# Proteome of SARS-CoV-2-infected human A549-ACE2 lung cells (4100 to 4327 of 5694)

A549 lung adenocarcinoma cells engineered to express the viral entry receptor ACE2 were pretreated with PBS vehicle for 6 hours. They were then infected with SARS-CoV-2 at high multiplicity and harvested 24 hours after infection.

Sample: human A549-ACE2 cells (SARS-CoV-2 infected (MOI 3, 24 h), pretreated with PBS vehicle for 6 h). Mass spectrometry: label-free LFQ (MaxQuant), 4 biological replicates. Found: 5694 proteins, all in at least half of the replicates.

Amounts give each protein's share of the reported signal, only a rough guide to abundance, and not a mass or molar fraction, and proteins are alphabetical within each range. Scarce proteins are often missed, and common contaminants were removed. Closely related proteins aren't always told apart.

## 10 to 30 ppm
- AACS (Acetoacetyl-CoA synthetase)
- ABI2 (Abl interactor 2)
- ACP2 (Lysosomal acid phosphatase)
- ACSF2 (Medium-chain acyl-CoA ligase ACSF2, mitochondrial)
- AFTPH (Aftiphilin)
- AGL (Glycogen debranching enzyme)
- ALG8 (Dolichyl pyrophosphate Glc1Man9GlcNAc2 alpha-1,3-glucosyltransferase)
- ANAPC5 (Anaphase-promoting complex subunit 5)
- ANTXR1 (Anthrax toxin receptor 1)
- APOO (MICOS complex subunit MIC26)
- ARHGAP26 (Rho GTPase-activating protein 26)
- ARHGAP5 (Rho GTPase-activating protein 5)
- ARL2 (ADP-ribosylation factor-like protein 2)
- ARRB2 (Beta-arrestin-2)
- ATAD2 (ATPase family AAA domain-containing protein 2)
- ATG7 (Ubiquitin-like modifier-activating enzyme ATG7)
- BCAP29 (B-cell receptor-associated protein 29)
- BORCS6 (BLOC-1-related complex subunit 6)
- C11orf68 (UPF0696 protein C11orf68)
- CA2 (Carbonic anhydrase 2)
- CAMK2G (Calcium/calmodulin-dependent protein kinase type II subunit gamma)
- CAMSAP1 (Calmodulin-regulated spectrin-associated protein 1)
- CASC3 (Protein CASC3)
- CBLL1 (E3 ubiquitin-protein ligase Hakai)
- CCNL1 (Cyclin-L1)
- CDC16 (Cell division cycle protein 16 homolog)
- CDC37L1 (Hsp90 co-chaperone Cdc37-like 1)
- CDK5 (Cyclin-dependent kinase 5)
- CEP290 (Centrosomal protein of 290 kDa)
- CHAMP1 (Chromosome alignment-maintaining phosphoprotein 1)
- CHM (Rab proteins geranylgeranyltransferase component A 1)
- CHURC1 (Protein Churchill)
- CMTR1 (Cap-specific mRNA (nucleoside-2'-O-)-methyltransferase 1)
- CNOT10 (CCR4-NOT transcription complex subunit 10)
- COA1 (Cytochrome c oxidase assembly factor 1 homolog)
- COG2 (Conserved oligomeric Golgi complex subunit 2)
- COG5 (Conserved oligomeric Golgi complex subunit 5)
- COG6 (Conserved oligomeric Golgi complex subunit 6)
- COMMD6 (COMM domain-containing protein 6)
- COQ7 (NADPH-dependent 3-demethoxyubiquinone 3-hydroxylase, mitochondrial)
- COX7A2L (Cytochrome c oxidase subunit 7A2-like, mitochondrial)
- CSNK1G1 (Casein kinase I isoform gamma-1)
- CWC15 (Spliceosome-associated protein CWC15 homolog)
- CYP20A1 (Cytochrome P450 20A1)
- DAPK1 (Death-associated protein kinase 1)
- DCAF1 (DDB1- and CUL4-associated factor 1)
- DDAH1 (N(G),N(G)-dimethylarginine dimethylaminohydrolase 1)
- DDX31 (ATP-dependent DNA helicase DDX31)
- DDX50 (ATP-dependent RNA helicase DDX50)
- DHPS (Deoxyhypusine synthase)
- DIP2A (Disco-interacting protein 2 homolog A)
- DTX3L (E3 ubiquitin-protein ligase DTX3L)
- ECHDC1 (Ethylmalonyl-CoA decarboxylase)
- ECT2 (Protein ECT2)
- EEFSEC (Selenocysteine-specific elongation factor)
- EHBP1L1 (EH domain-binding protein 1-like protein 1)
- EIF2D (Eukaryotic translation initiation factor 2D)
- ELP3 (Elongator complex protein 3)
- ELP5 (Elongator complex protein 5)
- EMC9 (ER membrane protein complex subunit 9)
- ENO3 (Beta-enolase)
- EPS15 (Epidermal growth factor receptor substrate 15)
- ERAP1 (Endoplasmic reticulum aminopeptidase 1)
- ERI1 (3'-5' exoribonuclease 1)
- EXOC3 (Exocyst complex component 3)
- EZH2 (Histone-lysine N-methyltransferase EZH2)
- FAF1 (FAS-associated factor 1)
- FAM114A2 (Protein FAM114A2)
- FMNL2 (Formin-like protein 2)
- FNTB (Protein farnesyltransferase subunit beta)
- GADD45GIP1 (Large ribosomal subunit protein mL64)
- GALNT10 (Polypeptide N-acetylgalactosaminyltransferase 10)
- GLB1 (Beta-galactosidase)
- GPATCH8 (G patch domain-containing protein 8)
- GPC6 (Glypican-6)
- GPRC5C (G-protein coupled receptor family C group 5 member C)
- GSDMD (Gasdermin-D)
- GYS1 (Glycogen [starch] synthase, muscle)
- HEATR5B (HEAT repeat-containing protein 5B)
- HMGCL (Hydroxymethylglutaryl-CoA lyase, mitochondrial)
- IFT22 (Intraflagellar transport protein 22 homolog)
- IMP3 (U3 small nucleolar ribonucleoprotein protein IMP3)
- INTS11 (Integrator complex subunit 11)
- IRAK1 (Interleukin-1 receptor-associated kinase 1)
- IRS1 (Insulin receptor substrate 1)
- ISCU (Iron-sulfur cluster assembly enzyme ISCU)
- ISG15 (Ubiquitin-like protein ISG15)
- ISYNA1 (Inositol-3-phosphate synthase 1)
- KCTD5 (BTB/POZ domain-containing protein KCTD5)
- KTI12 (Protein KTI12 homolog)
- LGR4 (Leucine-rich repeat-containing G-protein coupled receptor 4)
- LLPH (Protein LLP homolog)
- LOXL2 (Lysyl oxidase homolog 2)
- LTN1 (E3 ubiquitin-protein ligase listerin)
- MAP4K5 (Mitogen-activated protein kinase kinase kinase kinase 5)
- MED12 (Mediator of RNA polymerase II transcription subunit 12)
- MED25 (Mediator of RNA polymerase II transcription subunit 25)
- MED27 (Mediator of RNA polymerase II transcription subunit 27)
- MFN2 (Mitofusin-2)
- MGST2 (Microsomal glutathione S-transferase 2)
- MLH1 (DNA mismatch repair protein Mlh1)
- MLST8 (Target of rapamycin complex subunit LST8)
- MMTAG2 (Multiple myeloma tumor-associated protein 2)
- MOCS2 (Molybdopterin synthase catalytic subunit)
- MPDZ (Multiple PDZ domain protein)
- MRC2 (C-type mannose receptor 2)
- MTMR1 (Phosphatidylinositol-3-phosphate phosphatase MTMR1)
- MYO15B (Unconventional myosin-XVB)
- NBEA (Neurobeachin)
- NBN (Nibrin)
- NCOA7 (Nuclear receptor coactivator 7)
- NDC1 (Nucleoporin NDC1)
- NDC80 (Kinetochore protein NDC80 homolog)
- NEO1 (Neogenin)
- NFAT5 (Nuclear factor of activated T-cells 5)
- NFXL1 (NF-X1-type zinc finger protein NFXL1)
- NOL10 (Nucleolar protein 10)
- NOMO1 (BOS complex subunit NOMO1)
- NSMCE2 (E3 SUMO-protein ligase NSE2)
- OCLN (Occludin)
- PALM2AKAP2 (PALM2-AKAP2 fusion protein)
- PANK3 (Pantothenate kinase 3)
- PEX5 (Peroxisomal targeting signal 1 receptor)
- PHRF1 (PHD and RING finger domain-containing protein 1)
- PJA2 (E3 ubiquitin-protein ligase Praja-2)
- POM121C (Nuclear envelope pore membrane protein POM 121C)
- POP4 (Ribonuclease P protein subunit p29)
- POP7 (Ribonuclease P protein subunit p20)
- PPIL4 (Peptidyl-prolyl cis-trans isomerase-like 4)
- PPIP5K2 (Inositol hexakisphosphate and diphosphoinositol-pentakisphosphate kinase 2)
- PRKACB (cAMP-dependent protein kinase catalytic subunit beta)
- PSMG3 (Proteasome assembly chaperone 3)
- PTDSS1 (Phosphatidylserine synthase 1)
- PTGFRN (Prostaglandin F2 receptor negative regulator)
- PTGR2 (Prostaglandin reductase 2)
- PTP4A1 (Protein tyrosine phosphatase type IVA 1)
- RAB43 (Ras-related protein Rab-43)
- RABAC1 (Prenylated Rab acceptor protein 1)
- RALGAPB (Ral GTPase-activating protein subunit beta)
- RAP2C (Ras-related protein Rap-2c)
- RBM26 (RNA-binding protein 26)
- RCC1L (RCC1-like G exchanging factor-like protein)
- RCOR1 (REST corepressor 1)
- RELCH (RAB11-binding protein RELCH)
- RELL1 (RELT-like protein 1)
- REXO4 (RNA exonuclease 4)
- RFFL (E3 ubiquitin-protein ligase rififylin)
- RIPK1 (Receptor-interacting serine/threonine-protein kinase 1)
- RP2 (Protein XRP2)
- RPP38 (Ribonuclease P protein subunit p38)
- RTF1 (RNA polymerase-associated protein RTF1 homolog)
- RUSF1 (RUS family member 1)
- SAP130 (Histone deacetylase complex subunit SAP130)
- SAP30BP (SAP30-binding protein)
- SDE2 (Splicing regulator SDE2)
- SELENOS (Selenoprotein S)
- SETD2 (Histone-lysine N-methyltransferase SETD2)
- SFSWAP (Splicing factor, suppressor of white-apricot homolog)
- SGTB (Small glutamine-rich tetratricopeptide repeat-containing protein beta)
- SLC19A3 (Thiamine transporter 2)
- SLC30A7 (Zinc transporter 7)
- SLC35B2 (Adenosine 3'-phospho 5'-phosphosulfate transporter 1)
- SLC7A1 (High affinity cationic amino acid transporter 1)
- SLX9 (Ribosome biogenesis protein SLX9 homolog)
- SMARCAD1 (SWI/SNF-related matrix-associated actin-dependent regulator of chromatin subfamily A containing DEAD/H box 1)
- SMYD3 (Histone-lysine N-methyltransferase SMYD3)
- SPRYD4 (SPRY domain-containing protein 4)
- SRFBP1 (Serum response factor-binding protein 1)
- SRPRA (Signal recognition particle receptor subunit alpha)
- STARD3NL (STARD3 N-terminal-like protein)
- STK3 (Serine/threonine-protein kinase 3)
- STX17 (Syntaxin-17)
- SYNRG (Synergin gamma)
- TANC1 (Protein TANC1)
- TARS2 (Threonine--tRNA ligase, mitochondrial)
- TATDN3 (Deoxyribonuclease TATDN3)
- TBC1D22A (TBC1 domain family member 22A)
- TBC1D4 (TBC1 domain family member 4)
- TCEAL1 (Transcription elongation factor A protein-like 1)
- TCF20 (Transcription factor 20)
- TCP11L1 (T-complex protein 11-like protein 1)
- TERF2 (Telomeric repeat-binding factor 2)
- THG1L (Probable tRNA(His) guanylyltransferase)
- THSD4 (Thrombospondin type-1 domain-containing protein 4)
- TIMM17B (Mitochondrial import inner membrane translocase subunit Tim17-B)
- TMBIM6 (Bax inhibitor 1)
- TMEM102 (Transmembrane protein 102)
- TMEM167A (Protein kish-A)
- TMEM263 (Transmembrane protein 263)
- TOE1 (Target of EGR1 protein 1)
- TOR1A (Torsin-1A)
- TOX4 (TOX high mobility group box family member 4)
- TPMT (Thiopurine S-methyltransferase)
- TPRG1L (Tumor protein p63-regulated gene 1-like protein)
- TRAFD1 (TRAF-type zinc finger domain-containing protein 1)
- TRIM21 (E3 ubiquitin-protein ligase TRIM21)
- TRIM32 (E3 ubiquitin-protein ligase TRIM32)
- TRIM4 (E3 ubiquitin-protein ligase TRIM4)
- TRIM56 (E3 ubiquitin-protein ligase TRIM56)
- TSPAN15 (Tetraspanin-15)
- TTC19 (Tetratricopeptide repeat protein 19, mitochondrial)
- TTK (Dual specificity protein kinase TTK)
- TTYH3 (Protein tweety homolog 3)
- TUBGCP3 (Gamma-tubulin complex component 3)
- TUSC3 (Dolichyl-diphosphooligosaccharide--protein glycosyltransferase subunit TUSC3)
- TYMP (Thymidine phosphorylase)
- UBAP1 (Ubiquitin-associated protein 1)
- UBE4A (Ubiquitin conjugation factor E4 A)
- UHRF2 (E3 ubiquitin-protein ligase UHRF2)
- UNC119B (Protein unc-119 homolog B)
- UQCC4 (Ubiquinol-cytochrome c reductase complex assembly factor 4)
- USP28 (Ubiquitin carboxyl-terminal hydrolase 28)
- VAV2 (Guanine nucleotide exchange factor VAV2)
- VPS18 (Vacuolar protein sorting-associated protein 18 homolog)
- VPS26B (Vacuolar protein sorting-associated protein 26B)
- WDR45B (WD repeat domain phosphoinositide-interacting protein 3)
- WDR54 (WD repeat-containing protein 54)
- WDR62 (WD repeat-containing protein 62)
- WDR89 (WD repeat-containing protein 89)
- WFS1 (Wolframin)
- WRAP53 (Telomerase Cajal body protein 1)
- XPC (DNA repair protein complementing XP-C cells)
- YEATS4 (YEATS domain-containing protein 4)
- YIPF3 (Protein YIPF3)
- ZC2HC1A (Zinc finger C2HC domain-containing protein 1A)
- ZC3H11A (Zinc finger CCCH domain-containing protein 11A)
- ZC3H7A (Zinc finger CCCH domain-containing protein 7A)
- ZFAND6 (AN1-type zinc finger protein 6)